Homo sapiens FABP7, Fatty acid-binding protein, brain [O15540]

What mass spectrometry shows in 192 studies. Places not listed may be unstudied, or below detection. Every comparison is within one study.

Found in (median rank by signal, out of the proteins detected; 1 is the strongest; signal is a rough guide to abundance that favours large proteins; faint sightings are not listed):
ventricular zone: #3 of 2600 (1 study)
neuroepithelial stem cells: #10 of 3200 (1 study)
LGG275 astrocytoma cells: #15 of 5300 (1 study)
differentiated neurons: #19 of 3200 (1 study)
SU-DIPGXIII cells: #19 of 2600 (1 study)
patient-derived glioblastoma cells: #29 of 4100 (1 study)
dorsal subventricular zone: #16 of 770 (1 study)
double-positive cells: #60 of 5800 (1 study)
telencephalic organoids: #69 of 5900 (1 study)
neural progenitor cells: #70 of 5700 (5 studies, 11 to 1100)
iPSC-derived dopaminergic neurons: #98 of 8800 (1 study)
frontal lobe: #58 of 3000 (1 study)
lateral ganglionic eminence: #32 of 770 (1 study)
subplate: #34 of 830 (1 study)
neurons: #100 of 5800 (1 study)
cerebellar white matter: #43 of 890 (1 study)
brain organoids (Homo sapiens with Oropouche virus): #120 of 5200 (1 study)
cortical neurons: #76 of 2200 (1 study)
spinal cord: #49 of 820 (1 study)
glioblastoma tumor: #98 of 3100 (1 study)
striatum: #51 of 840 (1 study)
differentiated neural progenitor cells: #140 of 5900 (1 study)
cortical organoids: #150 of 4800 (5 studies, 81 to 1900)
medial ganglionic eminence: #61 of 760 (1 study)
kidney tubules: #160 of 5000 (1 study)
Purkinje cells: #140 of 3400 (1 study)
skeletal muscle organoids: #72 of 920 (1 study)
iPSC-derived neural cells: #220 of 8300 (1 study)
hippocampal graft (Homo sapiens with Mus musculus): #230 of 7600 (1 study)
ReN-derived astrocytes: #130 of 2300 (1 study)
cortical plate: #140 of 2600 (1 study)
retina: #180 of 4100 (2 studies, 130 to 240)
skin tumor: #240 of 6500 (1 study)
iPSC-derived astrocytes (Homo sapiens with JC polyomavirus): #270 of 7600 (1 study)
meninges: #170 of 2800 (2 studies, 140 to 200)
neural stem cells: #290 of 8400 (2 studies, 58 to 520)
neural stem cell spheroids: #170 of 2600 (1 study)
iPSC-derived astrocytes: #260 of 6100 (2 studies, 22 to 490)
iPSC-derived cortical neurons: #250 of 5500 (2 studies, 140 to 360)
olfactory bulb: #190 of 3000 (2 studies, 48 to 340)
brainstem: #260 of 4000 (1 study)
cerebellar cortex: #150 of 1100 (2 studies, 60 to 240)
teratoma: #270 of 3400 (1 study)
epiretinal membrane: #160 of 1200 (1 study)
melanoma: #440 of 7300 (3 studies, 190 to 1500)
trophoblast stem cells: #380 of 5200 (2 studies, 340 to 430)
WM239A cells: #500 of 7200 (1 study)
cerebellum: #370 of 3700 (5 studies, 41 to 800)
high-grade glioma: #370 of 3500 (2 studies, 42 to 690)
glioblastoma primary cells: #400 of 3200 (1 study)
frontal cortex: #430 of 3300 (5 studies, 400 to 1100)
medulloblastoma: #680 of 7700 (2 studies, 500 to 870)
inner limiting membrane: #200 of 670 (1 study)
cerebral cortex: #560 of 4600 (6 studies, 28 to 1400)
cerebral organoids: #610 of 5400 (9 studies, middle half 95 to 930)
neural retina: #240 of 810 (1 study)
hippocampus: #560 of 4100 (4 studies, 430 to 1000)
U251 cells: #660 of 5400 (3 studies, 200 to 740)
GSC456 glioblastoma stem cells: #760 of 7000 (1 study)
diffuse intrinsic pontine glioma cells: #470 of 2600 (1 study)
temporal cortex: #660 of 4800 (2 studies, 380 to 940)
cerebral arteries: #200 of 430 (1 study)
iPSC-derived midbrain dopaminergic neurons: #790 of 6800 (2 studies, 140 to 1500)
medulloblastoma tumor: #900 of 8300 (1 study)
dorsolateral prefrontal cortex: #540 of 2800 (1 study)
prefrontal cortex: #420 of 1600 (3 studies, 220 to 1400)
brain: #710 of 4700 (5 studies, 260 to 3100)
middle temporal gyrus: #600 of 3200 (1 study)
CA1 region of hippocampus: #890 of 5300 (1 study)
entorhinal cortex: #850 of 4800 (1 study)
midbrain organoids: #810 of 4400 (2 studies, 120 to 1500)
motor cortex: #740 of 3000 (1 study)
stem cell-derived islets: #920 of 4700 (1 study)
induced neurons: #1300 of 8700 (2 studies, 90 to 2400)
dermal interstitial fluid: #500 of 1300 (1 study)
substantia nigra: #1000 of 5000 (2 studies, 510 to 1500)
astrocytes: #1000 of 4800 (2 studies, 550 to 1500)
glioblastoma: #910 of 3600 (7 studies, 33 to 5900)
sensorimotor cortex: #870 of 3200 (1 study)
dentate gyrus: #1100 of 4900 (1 study)
white matter: #810 of 2600 (5 studies, 120 to 1100)
breast tumor: #880 of 2900 (3 studies, 760 to 1900)
skin: #960 of 3400 (9 studies, middle half 480 to 1300)
glioma stem cells: #1500 of 7000 (3 studies, 180 to 3100)
glioblastoma stem cells: #1100 of 3400 (1 study)
astrocytes (Homo sapiens with Severe acute respiratory syndrome coronavirus 2): #1400 of 5600 (1 study)
iPSC-derived neurons: #1500 of 6600 (3 studies, 1000 to 1900)
embryoid bodies: #1600 of 7200 (1 study)
brainstem organoids: #1100 of 3000 (1 study)
astrocytes (Homo sapiens with Human immunodeficiency virus 1 with Severe acute respiratory syndrome coronavirus 2): #1500 of 5600 (1 study)
amygdala: #820 of 1700 (1 study)
pluripotent stem cells: #1500 of 5600 (1 study)
perirhinal cortex: #1500 of 4900 (1 study)
iPSC-derived neuronal cells: #2000 of 7600 (1 study)
premotor cortex: #1500 of 3700 (1 study)
choroid plexus organoids: #1900 of 6300 (1 study)
melanoma tumor: #1300 of 2700 (1 study)
temporal lobe: #1600 of 3800 (1 study)
parietal cortex: #1600 of 3700 (1 study)
breast: #2100 of 5900 (1 study)
occipital cortex: #1700 of 3800 (1 study)
BeWo b30 cells: #2000 of 4000 (1 study)
trophectoderm-like cells: #3000 of 8600 (1 study)
DAOY cells: #2800 of 7000 (1 study)
pluripotent stem cell-derived neurons: #2200 of 4100 (1 study)
H9 embryonic stem cells: #2300 of 4600 (1 study)
iPSC-derived midbrain progenitor cells: #3000 of 6700 (1 study)
stem cell-derived cerebral organoids: #2800 of 5600 (1 study)
K029A cells: #3100 of 6600 (1 study)
hESC-derived organoids: #3300 of 7200 (1 study)
induced pluripotent stem cells: #3500 of 7800 (11 studies, middle half 2100 to 4700)
A375 cells: #3200 of 6100 (3 studies, 2500 to 4500)
SK-MEL-2 cells: #3700 of 6600 (1 study)
lung: #4600 of 9800 (2 studies, 4000 to 5200)
craniopharyngioma: #3500 of 5300 (1 study)
iPSC-derived cardiac cells: #4200 of 6800 (1 study)
SK-MEL-28 cells: #5300 of 11000 (1 study)
Ewing sarcoma xenograft tumors (Homo sapiens with Mus musculus): #3900 of 5600 (1 study)
MelJuSo cells: #4500 of 6700 (1 study)
embryonic stem cells: #5800 of 9000 (1 study)
MD55A3 cells: #5300 of 7700 (1 study)
HEK293 cells: #6700 of 11000 (1 study)
LS180 cells: #7600 of 11000 (1 study)

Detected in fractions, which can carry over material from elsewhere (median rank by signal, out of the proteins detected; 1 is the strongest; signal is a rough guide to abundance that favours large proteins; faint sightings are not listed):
fetal cortex cerebroids, cellular CHAPS-soluble fraction: #16 of 2700 (1 study)
iPSC-derived astrocytes, extracellular vesicles: #65 of 3600 (1 study)
retina, lysis buffer extract: #98 of 4400 (1 study)
glioblastoma cells, culture medium: #80 of 2300 (1 study)
iPSC-derived astrocytes, extracellular vesicles (Homo sapiens with JC polyomavirus): #110 of 3600 (1 study)
hippocampus, lysis buffer extract: #160 of 4300 (1 study)
fetal cortex cerebroids, soluble ECM fraction: #150 of 2800 (1 study)
iPSC-derived astrocytes, culture medium: #190 of 3100 (1 study)
retina, RIPA buffer extract: #230 of 4600 (1 study)
hippocampus, RIPA buffer extract: #360 of 4200 (1 study)
white matter, extracellular vesicles: #340 of 3500 (1 study)
iPSC-derived motor neurons, synaptosomes: #410 of 3300 (1 study)
brain, total lysate: #260 of 1100 (1 study)
brain, extracellular matrix: #290 of 1200 (1 study)
angular gyrus, Sarkosyl-soluble fraction: #590 of 4000 (1 study)
frontal cortex, aggregate-depleted supernatant: #400 of 1500 (1 study)
brain, sarkosyl-insoluble fraction: #660 of 2500 (1 study)
fetal cortex cerebroids, insoluble extracellular matrix fraction: #730 of 2500 (1 study)
angular gyrus, sarkosyl-insoluble fraction: #2100 of 7500 (1 study)

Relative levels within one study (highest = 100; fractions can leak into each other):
skin cancer cell lines 100, central nervous system cancer cell lines 61, thyroid cancer cells 20, prostate cancer cell lines 20, down to pleura cancer cell lines 10
HCC1569 cells 100, BT-549 cells 10, HCC1954 cells 6, HCC1937 cells 5, down to MCF7 cells 4
HCC1599 cells 100, HCC2157 cells 87, SUM185PE cells 14, HCC1937 cells 13, down to MDA-MB-453 cells 11
neural progenitor cells 100, cortical neurons 18
embryoid bodies 100, induced pluripotent stem cells 21, foreskin fibroblasts 3
embryoid bodies 100, embryonic stem cells 53, foreskin fibroblasts 18
embryonic stem cells 100, embryoid bodies 85, foreskin fibroblasts 23
SK-MEL-3 cells 100, A375 cells 31, RPMI-7951 cells 8, SH-4 cells 6, down to G-361 cells 2
dorsal subventricular zone 100, cerebral cortex 35, lateral ganglionic eminence 34, subplate 26, down to medial ganglionic eminence 14
fractions of neural stem cells: cytosol 100, whole 93, nucleus 19

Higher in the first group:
day 25 vs day 0 of differentiation, in human cerebral organoids derived from stem cells: 1.5-fold (n=4)
day 43 vs day 0 of differentiation, in human cerebral organoids derived from stem cells: 1.6-fold (n=4)
day 70 vs day 0 of differentiation, in human cerebral organoids derived from stem cells: 2.9-fold (n=4)
day 120 vs day 0 of differentiation, in human cerebral organoids derived from stem cells: 4.1-fold (n=4)
cortical organoids (IDMA medium) vs undifferentiated iPSCs, in 10-week cortical organoids differentiated from human induced pluripotent stem cells vs human induced pluripotent stem cells (UCLiOO017-A-1 line): quantified only in IDMA organoid (n=3)
cortical organoids (BrainPhys medium) vs undifferentiated iPSCs, in 10-week cortical organoids differentiated from human induced pluripotent stem cells vs human induced pluripotent stem cells (UCLiOO017-A-1 line): quantified only in BrainPhys organoid (n=3)
rosiglitazone vs solvent control, in adipocytes differentiated in culture from stromal vascular fraction cells of human subcutaneous adipose tissue: quantified only in rosiglitazone (n=7)
embryoid bodies vs iPSCs, in embryoid bodies differentiated from human hi12 iPSCs vs human hi12 induced pluripotent stem cells: 4.7-fold (n=3)
embryoid body differentiation vs undifferentiated stem cells, in embryoid bodies differentiated from human H9 embryonic stem cells vs human H9 embryonic stem cells: 1.9-fold (n=3)
cerebral amyloid angiopathy vs non-demented controls (Braak 0-3), in frontal cortex tissue homogenates from human donors: 1.6-fold (n=5)
Ngn2-induced neurons (18 days) vs hiPSCs, in human hiPSC-derived Ngn2-induced neurons vs human hiPSCs: 38-fold (n=2)
penta ER-phagy receptor knockout vs wild type, in human H9 embryonic stem cell-derived induced neurons at day 20 of differentiation: 1.5-fold (n=4)
day 14 of neuronal induction vs undifferentiated iPSCs, in human iPSC-derived cells carrying doxycycline-inducible NGN2, cultured feeder-free: 13-fold (n=3)
iPSC 201B7 vs parental dermal fibroblasts, in human induced pluripotent stem cells 201B7 vs human dermal fibroblasts HDF1388 in culture: quantified only in iPSC (n=3)
day 28 of neuronal differentiation vs undifferentiated iPSCs, in human KOLF2.1J iPSCs differentiated into neurons in culture: 1.8-fold (n=5)
neural progenitor cells vs pluripotent stem cells, in neural progenitor cells differentiated from human induced pluripotent stem cells vs human induced pluripotent stem cells: 530-fold (n=6)
3D neurosphere culture vs 2D monolayer culture, in iPSC-derived neural stem cells from human donors: 1.9-fold (n=5)
day 21 neural stem cells vs day 0 iPSCs, in 3D neural stem cell spheroids derived from human SBAD2 iPSCs by neural induction vs human SBAD2 induced pluripotent stem cells: 38-fold (n=5)
day 120 vs day 40 in hSYN1::dTomato+ neurons, in hSYN1::dTomato-positive cells FACS-sorted from telencephalic organoids grown from human H9 dual reporter stem cells: 3.4-fold (n=3)
CDS2 knockout vs control sgRNA, in human SK-MEL-2 melanoma cells: 1.6-fold (n=4)
4 days vs 0 min of differentiation, in human pluripotent stem cells differentiating into cerebral organoids: 1.9-fold (n=4)
8 days vs 0 min of differentiation, in human pluripotent stem cells differentiating into cerebral organoids: 2.8-fold (n=4)
day 60 vs day 40, in intact dorsal forebrain-enriched telencephalic organoids grown from human H9 embryonic stem cells: 1.8-fold (n=3)
day 90 vs day 60, in intact dorsal forebrain-enriched telencephalic organoids grown from human H9 embryonic stem cells: 1.7-fold (n=3)
early-onset Alzheimer's disease vs age-matched cognitively unimpaired younger controls, in post-mortem middle temporal lobe grey matter from human donors: 2.1-fold (n=11)
2% DMSO vs N2B27 medium without DMSO, in human naive pluripotent stem cells differentiated in 2D culture toward trophectoderm: 1.9-fold
recipients 4 weeks after transplantation vs donors before transplantation, in urine of people in living kidney transplantation: 6.7-fold (n=23)
MS chronic inactive lesion vs control white matter, in laser-microdissected formalin-fixed post-mortem human brain tissue: 6.1-fold (n=3)

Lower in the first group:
riboflavin-deficient vs 1 µM riboflavin medium, 144 h, in human A375 melanoma cells: 1.9-fold (n=5)
schizophrenia patient-derived vs healthy control-derived, in cerebral organoids (35-40 days in vitro) differentiated from human induced pluripotent stem cells: 1.9-fold (n=8)
neurons vs neural progenitor cells, in cortical neurons differentiated from human induced pluripotent stem cells vs neural progenitor cells differentiated from human induced pluripotent stem cells: 4.7-fold (n=6)
14 days of differentiation (PBS) vs undifferentiated, in human neural stem cells differentiated in culture for 14 days vs human neural stem cells in culture: 2.6-fold (n=3)
120 days of differentiation vs undifferentiated stem cells, in human neocortex-derived neuroepithelial stem cell cultures: 3.4-fold (n=2)
day 1 vs day 0 of neuronal differentiation, in H9 human embryonic stem cells differentiating into induced neurons by NGN2 induction: 1.5-fold (n=2)
day 2 vs day 0 of neuronal differentiation, in H9 human embryonic stem cells differentiating into induced neurons by NGN2 induction: 1.6-fold (n=2)
day 4 vs day 0 of neuronal differentiation, in H9 human embryonic stem cells differentiating into induced neurons by NGN2 induction: 2.8-fold (n=2)
day 6 vs day 0 of neuronal differentiation, in H9 human embryonic stem cells differentiating into induced neurons by NGN2 induction: 4.3-fold (n=2); this study has 4 more such comparisons
9 days of differentiation vs undifferentiated iPSCs, in human iPSC-derived NGN2-induced glial-free excitatory neurons (igNeurons) differentiated from iPSCs: 8-fold (n=3)
day 40 neurons vs undifferentiated iPSCs, in human iPSC-derived NGN2-induced glial-free excitatory neurons (igNeurons) differentiated from iPSCs: quantified only in iPSC day 0 (n=3)
JC polyomavirus infection (day 21) vs mock infection, in small extracellular vesicles from the supernatant of human iPSC-derived astrocytes: 1.7-fold (n=4)
JC polyomavirus infection (day 28) vs mock infection, in small extracellular vesicles from the supernatant of human iPSC-derived astrocytes: 1.5-fold (n=4)
iPSC-derived endothelial cells (day 21) vs undifferentiated iPSCs, in human iPSC-derived endothelial cells vs human induced pluripotent stem cells: quantified only in iPSC (n=3)
day 17 of differentiation vs day 0, in human induced pluripotent stem cells differentiated into keratinocytes in culture: 2.7-fold (n=5)
passage 0 vs day 17 of differentiation, in human induced pluripotent stem cells differentiated into keratinocytes in culture: 1.8-fold (n=5)
day 3 of neuronal differentiation vs undifferentiated iPSCs, in human KOLF2.1J iPSCs differentiated into neurons in culture: 2.9-fold (n=5)
day 7 of neuronal differentiation vs undifferentiated iPSCs, in human KOLF2.1J iPSCs differentiated into neurons in culture: 4.3-fold (n=5)
day 10 of neuronal differentiation vs undifferentiated iPSCs, in human KOLF2.1J iPSCs differentiated into neurons in culture: 3.6-fold (n=5)
day 14 of neuronal differentiation vs undifferentiated iPSCs, in human KOLF2.1J iPSCs differentiated into neurons in culture: 2.6-fold (n=5)
day 5 vs day 0 of doxycycline-induced NGN3 differentiation, in human NGN3-inducible iPSC-derived neurons (NGN3m line) differentiated in culture: 2.4-fold (n=3)
day 5 vs day 3 of doxycycline-induced NGN3 differentiation, in human NGN3-inducible iPSC-derived neurons (NGN3m line) differentiated in culture: 2.4-fold (n=3)
day 4 of differentiation vs day 0 iPSCs, in human Ff-I01 iPSCs differentiated into hepatocyte-like cells in 2D culture: 1.5-fold (n=2)
day 7 of differentiation vs day 0 iPSCs, in human Ff-I01 iPSCs differentiated into hepatocyte-like cells in 2D culture: 4.8-fold (n=3)
day 9 of differentiation vs day 0 iPSCs, in human Ff-I01 iPSCs differentiated into hepatocyte-like cells in 2D culture: 4-fold (n=3)
day 11 of differentiation vs day 0 iPSCs, in human Ff-I01 iPSCs differentiated into hepatocyte-like cells in 2D culture: 4.6-fold (n=3); this study has 3 more such comparisons
chronic BRAF-inhibitor resistant vs parental, both DMSO-treated, in human K029A melanoma cells: 1.4-fold (n=3)
day 18 vs day 0 of neuronal induction, 3D culture, in human ReNcell neural stem cells differentiated into neurons: 1.7-fold (n=2)
10 µM TBBPA vs DMSO (8 days), in in vitro differentiated human SGBS adipocytes: 9.5-fold (n=4)
10 µM TCBPA vs DMSO (8 days), in in vitro differentiated human SGBS adipocytes: 8.6-fold (n=4)
2 days after wounding vs 1 day after wounding, in full-thickness skin biopsies from leg wounds of healthy older adults: 2.7-fold (n=14)
7 days after wounding vs 1 day after wounding, in full-thickness skin biopsies from leg wounds of healthy older adults: 4.2-fold (n=14)
BAP1 overexpression vs control, in trophoblast organoids derived from human trophoblast stem cells: 3.6-fold (n=3)
temozolomide for 6 days vs untreated, in human U251 glioblastoma cells under continuous temozolomide treatment: 1.6-fold (n=5)
temozolomide for 21 days vs untreated, in human U251 glioblastoma cells under continuous temozolomide treatment: 2-fold (n=5)

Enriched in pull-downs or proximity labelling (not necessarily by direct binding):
PRPF6 pull-down vs no-antibody control, in immunoprecipitates from iPSC-derived human neural stem cells (day 15): quantified only in PRPF6 IP (n=4)

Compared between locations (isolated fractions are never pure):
density fraction 4 (endo-lysosomal-enriched EVs) vs fraction 1 (plasma membrane-enriched EVs), in extracellular vesicles isolated by density gradient from postmortem brain tissue of individuals with Alzheimer's disease: 1.8-fold lower (n=8)
density fraction 8 vs fraction 1, in extracellular vesicles isolated by density gradient from postmortem brain tissue of individuals with Alzheimer's disease: 2.5-fold lower (n=5)
isolated cerebral vessels vs bulk cortical tissue, in cortical brain tissue of healthy adult humans: 15-fold lower (n=4)
cortical plate vs ventricular zone, in microdissected layers of human developing neocortex: 5.8-fold lower (n=4, technical repeats)
foreskin fibroblasts vs HS980 embryonic stem cells, in Homo sapiens: 4.4-fold lower (n=3)
CD44-negative GLAST-negative oligodendrocyte-like cells vs CD44-positive GLAST-positive astrocyte-like cells, in sorted cells of the IDH1-mutant astrocytoma-derived line LGG275 after growth factor withdrawal: 3.9-fold lower (n=3)
nucleus vs whole cell input, in human neural stem cells: 3.5-fold lower (n=4)
nucleus vs cytosol, in human neural stem cells: 4.1-fold lower (n=4)
hSYN1::dTomato+ neurons vs SOX2::EGFP+ progenitors at day 60, in Homo sapiens: 2.1-fold lower (n=3)